Homo sapiens YWHAG, 14-3-3 protein gamma (entries 1 to 291 of 1458)

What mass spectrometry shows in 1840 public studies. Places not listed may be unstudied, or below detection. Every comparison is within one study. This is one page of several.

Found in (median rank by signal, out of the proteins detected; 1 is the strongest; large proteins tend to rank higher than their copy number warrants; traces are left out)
Merkel cell carcinoma xenograft tumor (Homo sapiens with Mus musculus)  no. 15 of 11000 (1 study)
perirhinal cortex  no. 20 of 4900 (1 study)
middle temporal gyrus  no. 17 of 3200 (1 study)
temporal cortex  no. 24 of 4800 (2 studies, 17 to 31)
sensorimotor cortex  no. 20 of 3200 (1 study)
iPSC-derived midbrain dopaminergic neurons  no. 38 of 6800 (2 studies, 14 to 61)
dorsolateral prefrontal cortex  no. 25 of 2800 (1 study)
epithelial cells  no. 32 of 2900 (1 study)
entorhinal cortex  no. 42 of 4800 (1 study)
cortical neurons  no. 29 of 2200 (1 study)
CA1 region of hippocampus  no. 46 of 5300 (1 study)
monocytes (Homo sapiens with Zika virus)  no. 34 of 2800 (1 study)
MD55A3 cells  no. 56 of 7700 (1 study)
iPSC-derived dopaminergic neurons  no. 60 of 8800 (1 study)
MAST109 cells  no. 68 of 8700 (1 study)
KCNR cells  no. 69 of 8700 (1 study)
parietal cortex  no. 45 of 3700 (1 study)
brainstem  no. 49 of 4000 (1 study)
Mast97 cells  no. 76 of 8700 (1 study)
SEM cells  no. 75 of 8100 (1 study)
LGG275 astrocytoma cells  no. 61 of 5300 (1 study)
Hep3B2.1-7 cells  no. 69 of 6600 (1 study)
SNU-423 cells  no. 71 of 6600 (1 study)
colon goblet cells  no. 73 of 6800 (1 study)
subplate  no. 27 of 830 (1 study)
iPSC-derived midbrain progenitor cells  no. 80 of 6700 (1 study)
BJ fibroblasts  no. 49 of 2500 (1 study)
circulating osteoprogenitor cells  no. 54 of 2900 (1 study)
differentiated SH-SY5Y cells  no. 38 of 1300 (1 study)
transplanted colon organoids  no. 73 of 4700 (1 study)
cerebral cortex  no. 72 of 4600 (6 studies, 37 to 330)
prostate cancer organoids  no. 90 of 7100 (1 study)
striatum  no. 31 of 840 (1 study)
induced neurons  no. 82 of 5900 (5 studies, 34 to 180)
bronchial epithelial cells (Homo sapiens with Severe acute respiratory syndrome coronavirus 2)  no. 79 of 5400 (1 study)
Purkinje cells  no. 65 of 3400 (1 study)
hippocampus  no. 72 of 4100 (4 studies, 20 to 98)
bronchial epithelial cells (Homo sapiens with Severe acute respiratory syndrome-related coronavirus)  no. 84 of 5400 (1 study)
occipital cortex  no. 73 of 3800 (1 study)
cerebellar white matter  no. 36 of 890 (1 study)
medulla oblongata  no. 66 of 2900 (1 study)
pancreatic neuroendocrine neoplasm  no. 100 of 7000 (1 study)
frontal cortex  no. 74 of 3500 (6 studies, 50 to 220)
spinal cord  no. 36 of 820 (1 study)
LP-1 cells  no. 110 of 8100 (1 study)
temporal lobe  no. 78 of 3800 (1 study)
SH-SY5Y cells  no. 110 of 7100 (16 studies, middle half 69 to 200)
colon organoids  no. 76 of 3300 (3 studies, 53 to 890)
Huh7 cells (Homo sapiens with Zika virus)  no. 59 of 1800 (1 study)
olfactory bulb  no. 78 of 3000 (2 studies, 47 to 110)
cerebral organoids  no. 100 of 5400 (9 studies, middle half 71 to 150)
mammary epithelial and breast cancer cell lines  no. 93 of 4300 (1 study)
brain organoids (Homo sapiens with Oropouche virus)  no. 100 of 5200 (1 study)
GSC456 glioblastoma stem cells  no. 120 of 7000 (1 study)
colon cancer cells  no. 110 of 6100 (1 study)
mature monocyte-derived dendritic cells (Homo sapiens with human herpesvirus 2)  no. 91 of 3800 (1 study)
frontal lobe  no. 81 of 3000 (1 study)
amygdala  no. 62 of 1700 (1 study)
intestinal epithelial cell monolayers  no. 110 of 5500 (1 study)
A549 cells (Homo sapiens with Influenza B virus)  no. 110 of 5300 (1 study)
SET-2 cells  no. 120 of 5900 (1 study)
bronchial epithelial cells  no. 92 of 3700 (3 studies, 84 to 440)
adrenal gland  no. 120 of 6300 (3 studies, 110 to 170)
skin-derived mast cells  no. 99 of 4100 (1 study)
PL-21 cells  no. 120 of 5700 (1 study)
BE(2)-C cells  no. 120 of 5400 (2 studies, 58 to 170)
cultured cancer cells  no. 140 of 8300 (1 study)
monocyte-derived mature dendritic cells (Homo sapiens with Human alphaherpesvirus 2)  no. 99 of 3900 (1 study)
dorsal subventricular zone  no. 45 of 770 (1 study)
imBMEP-A cells  no. 96 of 3500 (1 study)
RS4;11 cells  no. 120 of 5800 (1 study)
soleus muscle  no. 110 of 4700 (2 studies, 63 to 160)
LX-2 cells  no. 140 of 7300 (2 studies, 120 to 160)
HEL cells  no. 120 of 5500 (1 study)
KM12SM cells  no. 140 of 6700 (1 study)
dentate gyrus  no. 120 of 4900 (1 study)
MUTZ-3 cells  no. 110 of 4200 (1 study)
subcutaneous adipose tissue  no. 96 of 3100 (4 studies, 48 to 140)
VL-17A cells  no. 140 of 6100 (1 study)
Huh7 cells (Homo sapiens with Poliovirus)  no. 73 of 1800 (1 study)
monocyte-derived mature dendritic cells (Homo sapiens with Human alphaherpesvirus 1)  no. 110 of 3900 (1 study)
cerebellar cortex  no. 58 of 1100 (2 studies, 36 to 81)
endometrium  no. 110 of 4000 (1 study)
B-ALL cells  no. 74 of 1800 (1 study)
iPSC-derived astrocytes (Homo sapiens with JC polyomavirus)  no. 150 of 7600 (1 study)
lymphoma cell lines  no. 170 of 9100 (1 study)
RCC4 cells  no. 140 of 6300 (1 study)
white matter  no. 79 of 2000 (6 studies, 45 to 320)
HGEK-16 gingival keratinocytes (Homo sapiens with Aggregatibacter aphrophilus with Aggregatibacter actinomycetemcomitans)  no. 100 of 3300 (1 study)
patient-derived tumoroids  no. 150 of 6600 (1 study)
skeletal muscle organoids  no. 55 of 920 (1 study)
coronary artery smooth muscle cells  no. 110 of 3600 (2 studies, 81 to 140)
liver metastasis  no. 150 of 7000 (1 study)
SNU-475 cells  no. 59 of 1000 (1 study)
KM12C cells  no. 150 of 6800 (1 study)
CD4+ CAR-T cells  no. 130 of 5100 (1 study)
keratinocytes  no. 120 of 4100 (6 studies, 24 to 490)
PANC-1 and stellate cell co-culture  no. 90 of 2200 (1 study)
WM239A cells  no. 160 of 7200 (1 study)
pluripotent stem cell-derived neurons  no. 120 of 4100 (1 study)
mammary xenograft tumor (Homo sapiens with Mus musculus)  no. 170 of 8100 (1 study)
epidermal keratinocytes  no. 100 of 2900 (3 studies, 81 to 130)
anterior lens capsule  no. 140 of 5500 (1 study)
epidermis of skin equivalent  no. 120 of 3700 (1 study)
monocyte-derived mature dendritic cells  no. 120 of 3900 (1 study)
prefrontal cortex  no. 80 of 1600 (3 studies, 25 to 230)
brain  no. 120 of 3800 (7 studies, 44 to 250)
germinal vesicle oocytes  no. 150 of 6000 (1 study)
NCI-H1650 cells  no. 120 of 3300 (1 study)
H9 embryonic stem cells  no. 140 of 4600 (1 study)
neuroepithelial stem cells  no. 120 of 3200 (1 study)
MEG-01 cells  no. 170 of 7300 (2 studies, 120 to 230)
OPM-2 cells  no. 180 of 8100 (1 study)
patient-derived glioblastoma cells  no. 130 of 4100 (1 study)
NB4 cells  no. 140 of 4900 (2 studies, 130 to 160)
intrahepatic cholangiocarcinoma cell lines  no. 110 of 2700 (1 study)
KG-1 cells  no. 160 of 6000 (1 study)
cerebellum  no. 130 of 3700 (5 studies, 35 to 160)
HGEK-16 gingival keratinocytes (Homo sapiens with Aggregatibacter aphrophilus)  no. 120 of 3300 (1 study)
neural stem cells  no. 190 of 8400 (2 studies, 160 to 220)
bone marrow mesenchymal progenitor cells  no. 120 of 3500 (1 study)
substantia nigra  no. 120 of 3200 (4 studies, 36 to 170)
T47D cells  no. 140 of 4300 (8 studies, middle half 120 to 740)
high-grade glioma  no. 120 of 3500 (2 studies, 82 to 160)
KURAMOCHI cells  no. 150 of 5100 (1 study)
myoblasts (Homo sapiens with Zika virus)  no. 120 of 3300 (1 study)
HMy2.C1R cells  no. 190 of 7700 (1 study)
tumor  no. 170 of 6200 (1 study)
Ewing sarcoma cells  no. 180 of 7300 (1 study)
brain parenchyma  no. 51 of 570 (1 study)
IMR-32 cells  no. 120 of 3200 (1 study)
myocardium  no. 120 of 2800 (1 study)
differentiated neural progenitor cells  no. 170 of 5900 (1 study)
HepAD38 cells  no. 140 of 4400 (1 study)
NLF cells  no. 130 of 3600 (1 study)
glioblastoma  no. 130 of 3400 (8 studies, middle half 110 to 240)
ERα-CALUX cells  no. 150 of 4700 (1 study)
MM.1S cells  no. 160 of 5600 (8 studies, middle half 130 to 250)
WPMY-1 cells  no. 120 of 3100 (1 study)
articular chondrocytes  no. 140 of 4000 (2 studies, 67 to 210)
CD34+ hematopoietic stem/progenitor cells  no. 180 of 7000 (1 study)
granulosa cells  no. 140 of 4000 (4 studies, 120 to 180)
SKM-1 cells  no. 170 of 6000 (1 study)
2-cell embryo  no. 170 of 6100 (1 study)
KGN cells  no. 140 of 4100 (3 studies, 62 to 240)
Mono-Mac-6 cells  no. 170 of 6000 (1 study)
teratoma  no. 130 of 3400 (1 study)
SK-MEL-2 cells  no. 180 of 6600 (1 study)
hTERT RPE-1 cells  no. 190 of 7100 (3 studies, 44 to 1100)
SK-MEL-147 cells  no. 200 of 8000 (1 study)
anus  no. 110 of 2600 (1 study)
iPSC-derived myoblasts  no. 170 of 5700 (1 study)
HGEK-16 gingival keratinocytes (Homo sapiens with Aggregatibacter actinomycetemcomitans)  no. 130 of 3300 (1 study)
HK-2 cells  no. 160 of 4600 (2 studies, 62 to 250)
SK-N-BE(2) cells  no. 180 of 6600 (2 studies, 110 to 260)
medulloblastoma  no. 200 of 7700 (2 studies, 190 to 210)
NALM-6 cells  no. 210 of 8100 (1 study)
SNU-387 cells  no. 180 of 6300 (2 studies)
mature monocyte-derived dendritic cells (Homo sapiens with human herpesvirus 1)  no. 140 of 3800 (1 study)
lateral ganglionic eminence  no. 64 of 770 (1 study)
Capan-2 cells  no. 110 of 2400 (3 studies, 77 to 380)
A431 cells  no. 180 of 6200 (4 studies, 140 to 470)
testicular peritubular cells  no. 120 of 2600 (2 studies, 100 to 130)
brown adipocytes  no. 130 of 3100 (1 study)
3D bone model  no. 140 of 3300 (1 study)
A375R cells  no. 180 of 5600 (1 study)
lung microvascular endothelial cells  no. 160 of 4600 (1 study)
JeKo-1 cells  no. 180 of 5500 (1 study)
pancreatic cancer cell lines  no. 140 of 3500 (1 study)
luminal progenitor cells  no. 180 of 5800 (1 study)
ovary  no. 140 of 3600 (2 studies, 120 to 160)
HPNE cells  no. 120 of 2600 (2 studies, 110 to 130)
ChiPS4 cells  no. 150 of 3900 (1 study)
451Lu cells  no. 150 of 4000 (1 study)
stratum corneum  no. 140 of 3500 (1 study)
iPSC-derived neurons  no. 200 of 6800 (6 studies, 36 to 4200)
Ramos cells  no. 160 of 4500 (5 studies, 140 to 220)
endometrial organoids  no. 80 of 1100 (1 study)
melanoma  no. 210 of 7300 (3 studies, 100 to 330)
iPSC-derived cortical neurons  no. 180 of 5500 (2 studies, 100 to 260)
medulloblastoma tumor  no. 230 of 8300 (1 study)
C3A cells  no. 150 of 3400 (1 study)
A-498 cells  no. 180 of 5300 (2 studies, 150 to 210)
enteroids  no. 200 of 6300 (1 study)
U937 cells  no. 180 of 5400 (6 studies, 170 to 840)
mature monocyte-derived dendritic cells  no. 160 of 3800 (1 study)
cholangiocytes  no. 220 of 7500 (1 study)
HGEK-16 gingival keratinocytes  no. 140 of 3100 (1 study)
intestinal organoid monolayers (Homo sapiens with microbial community)  no. 200 of 6300 (1 study)
BLM cells  no. 230 of 7700 (1 study)
AsPC-1 cells  no. 160 of 4000 (3 studies, 130 to 320)
platelets  no. 140 of 3100 (7 studies, 63 to 500)
A549 cells (Homo sapiens with Simian adenovirus Y25 with Severe acute respiratory syndrome coronavirus 2)  no. 210 of 6400 (1 study)
monocytes  no. 140 of 2900 (4 studies, 37 to 230)
MM6 cells  no. 200 of 5900 (1 study)
differentiated neurons  no. 150 of 3200 (1 study)
PANC-1 cells  no. 160 of 3800 (10 studies, middle half 130 to 380)
H1299 cells  no. 230 of 7300 (3 studies, 230 to 250)
skeletal muscle fibers  no. 120 of 2200 (7 studies, 77 to 210)
trophectoderm-like cells  no. 250 of 8600 (1 study)
WI-38 cells  no. 140 of 2500 (1 study)
medial ganglionic eminence  no. 75 of 760 (1 study)
PLB-985 cells  no. 210 of 5900 (1 study)
limbal epithelial stem cells  no. 180 of 4100 (1 study)
microglia  no. 230 of 7200 (1 study)
kidney tubules  no. 190 of 5000 (1 study)
premotor cortex  no. 170 of 3700 (1 study)
hematopoietic stem cells  no. 160 of 3500 (1 study)
head and neck squamous cell carcinoma tumor  no. 260 of 9200 (1 study)
SK-N-SH cells (Homo sapiens with West Nile virus)  no. 160 of 3200 (1 study)
DU145 cells  no. 220 of 6200 (2 studies, 170 to 260)
MV4-11 cells  no. 220 of 6300 (6 studies, 170 to 430)
Huh7 cells (Homo sapiens with Dengue virus)  no. 120 of 1800 (1 study)
adipose-derived stem cells  no. 150 of 3100 (1 study)
maternal-fetal contact region  no. 97 of 1200 (1 study)
dermal interstitial fluid  no. 100 of 1300 (1 study)
interventricular septum  no. 210 of 5400 (1 study)
left atrium  no. 200 of 5300 (1 study)
K562 cells  no. 220 of 5900 (24 studies, middle half 130 to 270)
EOL-1 cells  no. 220 of 5900 (1 study)
cortical plate  no. 140 of 2600 (1 study)
SIG-M5 cells  no. 220 of 5800 (1 study)
ML-2 cells  no. 220 of 5800 (1 study)
NT2 cells  no. 220 of 6100 (2 studies, 73 to 370)
T cells  no. 180 of 3700 (7 studies, 69 to 370)
left ventricle  no. 200 of 5000 (5 studies, 91 to 450)
muscle-tendon tissue  no. 160 of 3000 (1 study)
A549 cells (Homo sapiens with Influenza A virus)  no. 240 of 7100 (4 studies, 45 to 590)
dermal lymphatic endothelial cells  no. 200 of 4600 (1 study)
SK-N-SH cells  no. 170 of 3300 (1 study)
A549 cells  no. 230 of 6200 (33 studies, middle half 180 to 300)
H226 cells  no. 160 of 3100 (1 study)
ME-1 cells  no. 220 of 5800 (1 study)
U251 cells  no. 220 of 5400 (3 studies, 210 to 270)
SW480 cells  no. 240 of 6500 (9 studies, middle half 210 to 340)
visceral adipose tissue  no. 140 of 2300 (3 studies, 49 to 160)
lens  no. 88 of 880 (2 studies, 65 to 110)
MIA PaCa-2 cells  no. 210 of 5100 (13 studies, middle half 180 to 380)
SK-N-BE(2)-C cells  no. 200 of 4700 (1 study)
SK-N-SH cells (Homo sapiens with Japanese encephalitis virus)  no. 170 of 3200 (1 study)
22Rv1 cells  no. 210 of 5100 (9 studies, middle half 100 to 380)
seminal vesicle  no. 130 of 1800 (1 study)
colorectal tumor  no. 190 of 4000 (5 studies, 140 to 580)
OCI-AML3 cells  no. 200 of 4300 (3 studies, 65 to 220)
KMS-34 cells  no. 210 of 4700 (1 study)
SK-BR-3 cells  no. 230 of 5600 (3 studies, 160 to 1600)
SCC13 cells  no. 200 of 4400 (1 study)
OECM-1 cells  no. 250 of 6700 (1 study)
skin organoid epidermis  no. 260 of 7100 (1 study)
OCI-AML5 cells  no. 240 of 5900 (1 study)
NCI-H1975 cells  no. 230 of 5500 (2 studies, 190 to 270)
cortical organoids  no. 210 of 4800 (5 studies, 64 to 400)
pheochromocytoma cells  no. 180 of 3600 (1 study)
brain capillary  no. 61 of 390 (1 study)
MDA-MB-436 cells  no. 120 of 1600 (1 study)
retina  no. 200 of 4100 (2 studies, 81 to 320)
THP-1 cells (Homo sapiens with Semliki Forest virus)  no. 220 of 4900 (1 study)
ovarian tumor  no. 270 of 7300 (3 studies, 180 to 400)
umbilical vein endothelial cells  no. 200 of 4100 (6 studies, 150 to 300)
tumor-associated macrophages  no. 210 of 4700 (2 studies, 190 to 230)
blood platelets  no. 160 of 2600 (4 studies, 95 to 340)
pancreatic duct-like organoids  no. 220 of 5200 (2 studies, 210 to 240)
NCI-H2030 cells  no. 230 of 5600 (2 studies, 230 to 240)
olfactory mucosa  no. 180 of 3300 (1 study)
midbrain organoids  no. 210 of 4400 (2 studies, 64 to 350)
paraganglioma  no. 180 of 3500 (1 study)
tumor interstitial fluid  no. 120 of 1400 (2 studies, 87 to 150)
QH cells  no. 190 of 3500 (1 study)
stem cell-derived cardiomyocyte aggregates  no. 200 of 4000 (1 study)
dermal fibroblasts  no. 230 of 5300 (10 studies, middle half 190 to 310)
HEL92.1.7 cells  no. 240 of 5800 (1 study)
myotubes  no. 160 of 2500 (3 studies, 120 to 220)
ARPE-19 cells  no. 260 of 6600 (2 studies, 20 to 500)
bone marrow plasma cells  no. 230 of 4900 (2 studies, 67 to 390)
iPSC-derived neuronal cells  no. 280 of 7600 (1 study)
LN-18 cells  no. 150 of 2300 (1 study)
ABC-1 cells  no. 190 of 3300 (1 study)
CD34+ bone marrow cells  no. 210 of 4100 (1 study)
MNT-1 cells  no. 250 of 5800 (2 studies, 210 to 280)
H4 cells  no. 230 of 5100 (1 study)
SKOV3-IP1 cells  no. 260 of 6300 (1 study)
blastocyst  no. 250 of 5800 (1 study)
SK-N-BE(2) cells (Homo sapiens with Human alphaherpesvirus 3)  no. 240 of 5600 (1 study)
myoblasts  no. 170 of 2700 (2 studies, 130 to 210)
N/TERT keratinocytes  no. 230 of 4700 (1 study)
neural stem cell spheroids  no. 170 of 2600 (1 study)
hepatic progenitor cells  no. 190 of 3400 (1 study)
EGI-1 cells  no. 250 of 5800 (1 study)
VCaP cells  no. 260 of 6300 (2 studies, 220 to 300)
iPSC-derived macrophages  no. 220 of 4500 (4 studies, 190 to 300)
3D intestinal model (Homo sapiens with Entamoeba histolytica)  no. 120 of 1200 (1 study)